**Lys-Ile**

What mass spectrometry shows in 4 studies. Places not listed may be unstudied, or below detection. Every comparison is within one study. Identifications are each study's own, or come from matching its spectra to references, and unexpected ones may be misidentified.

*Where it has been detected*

* cultured cells (Eggerthella lenta): 1 study
* cultured cells (Fusobacterium nucleatum): 1 study
* jejunum lumen (Homo sapiens): 1 study
* cecal contents (Mus musculus): 1 study
* cecal contents (Mus musculus with Eggerthella lenta): 1 study
* large intestine contents (Mus musculus): 1 study
* large intestine contents (Mus musculus with Eggerthella lenta): 1 study
* small intestine contents (Mus musculus): 1 study
* small intestine contents (Mus musculus with Eggerthella lenta): 1 study
* cultured cells (Veillonella parvula): 1 study
* feces (microbial community with Homo sapiens): 1 study

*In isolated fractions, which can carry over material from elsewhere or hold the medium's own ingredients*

* cultured cells, culture medium (Veillonella parvula): 1 study

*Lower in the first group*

* 48 h vs 6 h of growth in CHG-R medium — anaerobic liquid cultures of Eggerthella lenta (cells and medium) — 1.6× (n=3)